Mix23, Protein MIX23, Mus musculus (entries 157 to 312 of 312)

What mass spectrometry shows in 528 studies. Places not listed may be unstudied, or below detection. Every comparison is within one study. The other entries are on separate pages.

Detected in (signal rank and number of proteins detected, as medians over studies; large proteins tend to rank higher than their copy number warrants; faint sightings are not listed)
bEnd.3 cells [#2700 of 5300 (2 studies, 2200 to 3200)]
Th2 cells [#3100 of 7200 (1 study)]
MIN6 cells [#3400 of 8300 (1 study)]
B16-F10 cells [#3200 of 7400 (1 study)]
spleen B cells [#2800 of 5900 (2 studies, 2800 to 2900)]
T-cell blasts [#2400 of 4100 (1 study)]
lung adenocarcinoma cells [#2800 of 5500 (1 study)]
B16 cells [#2800 of 5600 (1 study)]
gastric epithelial cells [#2500 of 4400 (1 study)]
thymus [#3300 of 7800 (3 studies, 1700 to 3500)]
prefrontal cortex [#3000 of 6300 (2 studies, 2300 to 3600)]
hippocampus [#2700 of 5300 (19 studies, middle half 2200 to 3300)]
cerebral cortex [#3100 of 6700 (6 studies, 1900 to 5700)]
calvarial osteoblasts [#2600 of 4800 (1 study)]
back skin [#2300 of 3600 (1 study)]
alveolar type 2 cells [#2300 of 3700 (1 study)]
bone marrow monocytes [#2400 of 4100 (1 study)]
8-cell embryo [#2400 of 3900 (2 studies, 1600 to 3100)]
lung [#3000 of 6300 (11 studies, middle half 2400 to 3400)]
bone marrow-derived macrophages [#3000 of 6200 (8 studies, middle half 2000 to 3800)]
Hoxb8-derived macrophages [#2500 of 4300 (1 study)]
marginal zone B cells [#2700 of 4900 (1 study)]
splenic marginal zone B cells [#2700 of 4900 (1 study)]
activated B cells [#3400 of 7800 (2 studies, 3200 to 3600)]
brain [#3000 of 6000 (24 studies, middle half 2300 to 3700)]
astrocytes [#3200 of 6800 (2 studies, 1600 to 4900)]
liver sinusoidal endothelial cells [#3200 of 6500 (1 study)]
full-grown oocytes [#2300 of 3400 (1 study)]
MEF cells [#2800 of 5100 (1 study)]
mini-oocytes [#3100 of 6000 (1 study)]
sciatic nerve [#3100 of 5800 (2 studies, 2900 to 3300)]
B cells [#2800 of 4700 (2 studies, 1900 to 3700)]
alveolar macrophages [#2600 of 4000 (1 study)]
mast cells [#3300 of 6600 (1 study)]
fetal liver HSPCs [#2500 of 3800 (1 study)]
bone marrow [#3600 of 7600 (2 studies, 3000 to 4200)]
immortalized macrophages [#3000 of 4900 (1 study)]
lung neutrophils [#2600 of 3800 (1 study)]
late 2-cell embryo [#3100 of 5200 (2 studies, 2900 to 3200)]
ML-1 cells [#3600 of 7000 (1 study)]
Paneth cells [#3000 of 4600 (1 study)]
C2C12 cells [#3400 of 6100 (2 studies, 2500 to 4400)]
AML cells [#3300 of 5600 (1 study)]
cortical neurons [#3500 of 6000 (3 studies, 2300 to 5800)]
cortex [#3600 of 6700 (1 study)]
calvaria [#3000 of 4600 (1 study)]
thalamus [#4300 of 8800 (1 study)]
preosteoclasts [#3400 of 5600 (1 study)]
hepatoma cells [#4300 of 8600 (1 study)]
glomeruli [#4600 of 9700 (1 study)]
hypothalamus [#3800 of 6700 (4 studies, 2100 to 4300)]
muscle stem cells [#3600 of 5900 (2 studies, 3200 to 4000)]
Paneth cells (Mus musculus with Salmonella enterica) [#3200 of 4600 (1 study)]
bone marrow inflammatory monocytes [#3900 of 6700 (1 study)]
MII oocytes [#3400 of 5200 (2 studies, 3400 to 3500)]
kidney glomerulus [#4500 of 8800 (1 study)]
corpus callosum [#3400 of 5100 (2 studies, 3000 to 3800)]
late 1-cell embryo [#3500 of 5200 (2 studies, 3400 to 3600)]
gonadal white adipocytes [#4300 of 7600 (1 study)]
lung tumor [#3700 of 5500 (1 study)]
distal colon [#3900 of 6000 (1 study)]
skin fibroblasts [#3800 of 5400 (1 study)]
forebrain [#4500 of 7600 (1 study)]
hippocampal neurons [#4500 of 7300 (2 studies, 3400 to 5500)]
proximal colon [#4000 of 5900 (1 study)]
spinal cord macrophages [#5400 of 8400 (1 study)]

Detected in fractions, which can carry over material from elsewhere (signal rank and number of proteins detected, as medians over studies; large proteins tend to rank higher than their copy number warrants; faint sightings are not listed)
mesothelial cells, membranes [#420 of 6000 (1 study)]
Engelbreth-Holm-Swarm sarcoma, extracellular matrix [#240 of 1600 (1 study)]
primary hepatocytes, culture medium [#340 of 2900 (1 study)]
primary hepatocytes, insoluble fraction [#420 of 2200 (1 study)]
liver, mitochondria [#470 of 2200 (3 studies, 460 to 560)]
small intestinal epithelial cells, cytosol [#780 of 4900 (1 study)]
mesothelial cells, cytosol [#610 of 2600 (1 study)]
small intestinal epithelial cells, membranes [#1000 of 6400 (1 study)]
liver, nuclear extract [#1000 of 6500 (1 study)]
brown adipocytes, mitochondria [#800 of 3200 (1 study)]
kidney, nuclear extract [#1200 of 7200 (1 study)]
cancer-associated fibroblasts, culture medium [#980 of 3400 (1 study)]
hepatic stellate cells, membranes [#1100 of 3900 (1 study)]
liver, cytoplasm [#1400 of 6600 (1 study)]
embryonic stem cells, nucleus [#1400 of 5400 (2 studies, 960 to 1800)]
gonadal white adipocytes, culture medium [#1900 of 6900 (1 study)]
bone marrow, membranes [#2300 of 8500 (1 study)]

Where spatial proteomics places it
mitochondrion [cortical neurons, E14TG2a cells]

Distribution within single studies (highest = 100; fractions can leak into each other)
liver mitochondria 100, kidney mitochondria 58, heart mitochondria 45, brown adipose tissue mitochondria 24
blastocyst 100, metaphase II oocytes 18
right ventricle 100, left ventricle 86, left atrium 37, right atrium 34
kidney 100, lung 54, thymus 34, spleen 30
blastocyst 100, morula 55, 8-cell embryo 42, late 2-cell embryo 40, down to late 1-cell embryo 35
skeletal muscle 100, muscle-tendon junction 87, tendon 34
BV-2 cells 100, cultured microglia 60, microglia 35
liver 100, kidney 77, brain 40
heart 100, liver 79, kidney 72, skeletal muscle 30, down to spleen 6
fractions of neural stem cells: whole 100, cytosol 73, nucleus 29

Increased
3T3-L1 adipocytes differentiated in culture; Lactobacillus reuteri lysate vs untreated, day 8 of differentiation: 2.1-fold (n=4)
splenic CD23+ B cells from mice, purified and stimulated in vitro; TLR9 ligand added vs none, in wild-type B cells stimulated with anti-IgM and anti-CD40: 1.6-fold (n=4)
splenic CD23+ B cells from mice, purified and stimulated in vitro; TLR9 ligand added vs none, in Rock1 knockout B cells stimulated with anti-IgM and anti-CD40: 1.7-fold (n=4)
B cells purified from lymph nodes of adult C57BL/6 mice; anti-CD40 + IL-4 (40 h) vs naive: 2-fold (n=3)
B cells purified from lymph nodes of adult C57BL/6 mice; anti-IgM (40 h) vs naive: 1.8-fold (n=3)
B cells purified from lymph nodes of adult C57BL/6 mice; anti-IgM + anti-CD40 (40 h) vs naive: 2.3-fold (n=3)
B cells purified from lymph nodes of adult C57BL/6 mice; anti-IgM + anti-CD40 + IL-4 (40 h) vs naive: 2.7-fold (n=3)
B cells purified from lymph nodes of adult C57BL/6 mice; anti-IgM + IL-4 (40 h) vs naive: 2.3-fold (n=3)
biceps femoris muscle of young mice; voluntary wheel running vs sedentary, female mice at ZT4: 1.8-fold (n=3)
blastocysts from C57BL/6J female x PWK/PhJ male mice, cultured in vitro from 8-cell embryos vs full-grown oocytes of C57BL/6J female mice; blastocyst vs full-grown oocyte: 6.7-fold (n=2)
brain of C57BL/6J mice; 4 weeks vs 1 week of age: 1.6-fold (n=9)
gastrocnemius muscle of adult male mice; COX10 knockout vs wild type: 2.9-fold (n=3)
ultrapure mitochondria isolated from hearts of 17-week-old mice; Ssbp1 knockout vs control: 1.8-fold (n=5)
Percoll-purified mitochondria from hearts of mice; Lrpprc knockout vs control: 1.7-fold (n=3)
kidney of C57BL/6J mice; 4 weeks vs 1 week of age: 1.8-fold (n=10)
liver of C57BL/6J mice; 4 weeks vs 1 week of age: 1.5-fold (n=10)
liver of female Lal-/- (lysosomal acid lipase-deficient) mice; lanifibranor (30 mg/kg, 21 days) vs vehicle: 1.8-fold (n=4)
distant normal liver tissue of mice with hepatocellular carcinoma; HCC recurrence vs no recurrence: 1.6-fold (n=7)
cultured primary mouse mast cells; IgE and IL-33 vs untreated: 1.8-fold (n=4)
cultured primary mouse mast cells; IL-4 and IL-33 vs untreated: 1.5-fold (n=4)
matrix vesicles isolated from extracellular matrix of MC3T3-E1 mouse osteoblast cultures; day 21 vs day 7 of osteogenic differentiation: 3.1-fold (n=3)
oocytes isolated from mouse ovaries; postnatal day 5 vs day 2: 7.9-fold (n=6)
sorted male germ cells from mouse testis; zygotene vs leptotene spermatocytes: 1.9-fold (n=3)
subcutaneous white adipose tissue of male C57BL/6J mice; cold (5 °C) vs thermoneutral (30 °C), 3 weeks: 2-fold (n=5)

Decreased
primary B cells from mouse lymph nodes, activated in culture; rapamycin vs no rapamycin, both with anti-IgM + anti-CD40 + IL-4: 5.1-fold (n=3)
in vitro activated cytotoxic T lymphocytes from mouse, maintained in IL-2; Usp30 knockout vs wild type, IL-2 maintained: 6.3-fold (n=4)
in vitro activated cytotoxic T lymphocytes from mouse, maintained in IL-2; Usp30 knockout vs wild type, both restimulated with anti-CD3 for 4.5 h: 5.6-fold (n=4)
in vitro activated cytotoxic T lymphocytes from mouse, maintained in IL-2; Usp30 knockout vs wild type, both restimulated with anti-CD3 for 4.5 h plus cycloheximide: 8.3-fold (n=4)
mouse E14Tg2a embryonic stem cells; serum/LIF steady state vs 2iL ground state: 2-fold (n=3)
mouse E14Tg2a embryonic stem cells; 2iL to serum/LIF for 1 day vs 2iL: 1.6-fold (n=3)
mouse EPP2 pancreatic cancer cells with doxycycline-induced Cas9; Elp3 knockout vs control, both DMSO: 1.6-fold (n=5)
heart tissue of mice; heterozygous Chchd10 mutant knock-in vs wild type: 1.6-fold (n=4)
mouse HL-1 cardiomyocyte cells; hypoxia (10% O2) 48 h vs normoxia: 1.8-fold (n=3)
neutrophils differentiated from mouse Hoxb8 cells for 4 days vs mouse Hoxb8 cell-derived progenitors, before differentiation; day 4 neutrophils vs day 0 progenitors, control cells: 1.9-fold (n=3)
kidney of adult mice; unilateral ureteral obstruction vs sham operation: 4.2-fold (n=5)
whole lenses of postnatal day 1 C57BL/6J mice vs whole lenses of embryonic day 15.5 C57BL/6J mice; postnatal day 1 vs embryonic day 15.5, wild type: 1.4-fold (n=3)
whole lenses of postnatal day 30 C57BL/6J mice vs whole lenses of postnatal day 1 C57BL/6J mice; postnatal day 30 vs postnatal day 1, wild type: 1.6-fold (n=3)
liver of 1-year-old mice; Fbxl4 knockout vs wild type: 1.5-fold (n=3)
liver of male C57BL/6 mice; CCl4 vs olive oil control: 1.4-fold (n=3)
whole lung of C57BL/6 mice; old (24 months) vs young (3 months): quantified only in young (n=4)
quiescent primary lung fibroblasts from mice, grown to confluence in culture; 32 °C vs 37 °C, both in 350 mOsm/l medium: 1.3-fold (n=2)
pancreatic islets of female mice; beta-cell Vps41 knockout vs floxed control: 1.6-fold (n=3)

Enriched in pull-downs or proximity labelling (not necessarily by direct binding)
benzonase-treated chromatin immunoprecipitates from formaldehyde-crosslinked liver of C57BL/6N mice; PROX1 pull-down vs IgG control, with benzonase: 2-fold (n=4)

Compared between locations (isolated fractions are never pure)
Mus musculus; brain capillary fraction vs whole brain lysate: 2.1-fold higher (n=4)
Mus musculus; isolated brain endothelial cells vs full brain tissue: 1.5-fold lower (n=4)
Mus musculus nucleus; oligodendrocyte nuclei vs neuronal nuclei: 3-fold higher (n=4)
FACS-sorted cells from mouse embryonic stem cell-derived gastruloids; BFP-positive vs reporter-negative cells: 1.5-fold higher (n=3)
Mus musculus mitochondria; heart vs brown adipose tissue: 2-fold higher (n=5)
Mus musculus; kidney vs brain: 1.9-fold higher (n=2)
Mus musculus nuclear extract; kidney vs liver, ZT10: 2.3-fold lower (n=3)
heart tissue of mice; left atrium vs left ventricle: 2.3-fold lower (n=3)
Mus musculus mitochondria; liver vs heart: 2.2-fold higher (n=5)
Mus musculus; liver vs brain: 2.5-fold higher (n=2)
Mus musculus; lung vs kidney: 2.2-fold lower (n=3)
Mus musculus nuclear extract; lung vs liver, ZT7: 2-fold lower (n=3)
Mus musculus nuclear extract; lung vs liver, ZT10: 5.5-fold lower (n=3)
mouse neural stem cells; nucleus vs whole cell input: 3.3-fold lower (n=4)
mouse neural stem cells; nucleus vs cytosol: 2.3-fold lower (n=4)
heart tissue of mice; right atrium vs right ventricle: 2.9-fold lower (n=3)
Mus musculus; epithelial cell-enriched fraction vs whole jejunum tissue: 1.7-fold higher (n=9)
soleus muscle of mice, dissected into parts; tendon vs central muscle: 2.9-fold lower (n=4)
soleus muscle of mice, dissected into parts; tendon vs muscle-tendon junction: 2.7-fold lower (n=4)